## Chlorocebus sabaeus RABEP1, Rabaptin, RAB GTPase binding effector protein 1

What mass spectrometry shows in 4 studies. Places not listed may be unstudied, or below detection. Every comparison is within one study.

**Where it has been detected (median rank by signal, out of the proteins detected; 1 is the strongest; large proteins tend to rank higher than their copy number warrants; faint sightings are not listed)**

- Vero E6 cells	#2400 of 5100 (2 studies, 1900 to 2800)
- Vero E6 cells (Chlorocebus sabaeus with Severe acute respiratory syndrome coronavirus 2)	#2800 of 4400 (3 studies, 2100 to 3000)
- COS-7 cells	#4200 of 7900 (1 study)